Ribosomal RNA large subunit methyltransferase E (rlmE), Escherichia coli

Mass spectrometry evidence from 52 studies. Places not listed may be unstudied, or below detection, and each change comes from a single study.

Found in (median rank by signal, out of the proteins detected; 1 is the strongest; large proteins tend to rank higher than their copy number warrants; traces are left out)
  cultured cells (Escherichia coli with Escherichia virus T7) | rank 700 of 2700 (1 study)
  biofilm | rank 1000 of 2400 (1 study)
  cultured cells (Escherichia coli with Piromyces finnis) | rank 880 of 1600 (1 study)
  cultured cells (Escherichia coli with Escherichia phage hildybeyeler) | rank 1100 of 2400 (1 study)
  cultured cells | rank 990 of 1900 (38 studies, middle half 780 to 1100)

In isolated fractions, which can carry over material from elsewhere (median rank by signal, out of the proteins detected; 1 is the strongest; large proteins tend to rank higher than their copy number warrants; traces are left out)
  cultured cells, 50S ribosomal subunits | rank 40 of 560 (1 study)
  cultured cells, extracellular vesicles | rank 170 of 750 (1 study)
  cultured cells, soluble high molecular weight fraction | rank 480 of 1800 (1 study)

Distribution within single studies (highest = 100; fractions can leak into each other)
  fractions of cultured cells: membrane vesicles, gradient fraction 2 100, membrane vesicles, gradient fraction 11 84, membrane vesicles 63, membrane vesicles, gradient fraction 10 60, down to membrane vesicles, gradient fraction 5 51

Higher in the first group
  Escherichia coli MG1655 cells grown in LB | dnaKJ deletion vs wild type | 4.8x (n=2)
  Escherichia coli MG1655 cells grown in LB | dnaKJ and lon deletion vs wild type | 4.4x (n=2)
  Escherichia coli K-12 cells | editing-deficient IleRS vs wild-type IleRS, both with clpB deletion and valine added | 2.6x (n=4)
  Escherichia coli K-12 cells | editing-deficient IleRS vs wild-type IleRS, both with clpB deletion and norvaline added | 2.1x (n=4)
  Escherichia coli K-12 cells | valine added vs no addition, editing-deficient IleRS with clpB deletion | 2.5x (n=4)
  Escherichia coli K-12 cells | norvaline added vs no addition, editing-deficient IleRS with clpB deletion | 2.2x (n=4); this study has 2 more such comparisons
  Escherichia coli ATCC 25922 grown to early stationary phase in Mueller-Hinton broth | nitroxoline-resistant mutant M10 vs wild type | 1.8x (n=4)
  Escherichia coli clinical isolate FI10 cultures in LB medium | recA deletion vs wild type, both treated with ciprofloxacin | 1.5x (n=6)
  human SNU-C5 colorectal cancer cells | EPEC-1 infection (2 h) vs uninfected | 7x (n=2)
  human SNU-C5 colorectal cancer cells | EPEC-2 infection (2 h) vs uninfected | 6.1x (n=2)
  human SNU-C5 colorectal cancer cells | EPEC-1 TirAA infection (2 h) vs uninfected | 8.6x (n=2)

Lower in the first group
  Escherichia coli W3110 Δrha cells carrying a rhamnose-inducible expression vector, grown in LB | periplasmic hGH production (DsbA signal peptide) vs empty vector | 1.8x (n=3)
  Escherichia coli W3110 Δrha cells carrying a rhamnose-inducible expression vector, grown in LB | periplasmic hGH production (OmpA signal peptide) vs empty vector | 1.8x (n=3)
  Escherichia coli W3110 Δrha cells carrying a rhamnose-inducible expression vector, grown in LB | periplasmic hGH production (PhoA signal peptide) vs empty vector | 2.6x (n=3)
  Escherichia coli K-12 cells growing in LB | 90 min outgrowth vs stationary phase (0 min) | 5.7x (n=2)
  Escherichia coli K-12 MG1655 cultures | 5x rnpA49 amplification vs rnpA49 parent, both at 40 C | 1.5x (n=2)
  Escherichia coli BW25113 cells grown anaerobically in LB with nitrate | tusA deletion vs wild type | 1.8x (n=3)
  Escherichia coli BW25113 cells grown anaerobically in LB with nitrate | mnmA deletion vs wild type | 1.6x (n=3)
  engineered formatotrophic Escherichia coli K4 strains | evolved K4Me2 vs K4e parental strain | 2.8x (n=3)

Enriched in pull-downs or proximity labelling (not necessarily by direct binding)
  anti-FLAG pull-downs from formaldehyde-crosslinked Escherichia coli MG1655 cultures | RpoC-3xFLAG pull-down vs no-FLAG control pull-down | 2.8x (n=3)
  photoaffinity probe streptavidin pull-downs from Escherichia coli K-12 lysate | phosphohistidine analog probe pull-down vs methyl control probe pull-down | quantified only in pHis analog probe (n=3)
  soluble lysate of Escherichia coli on Ni-NTA columns | Resc4 pull-down vs column without bait | quantified only in Resc4 bait (n=2)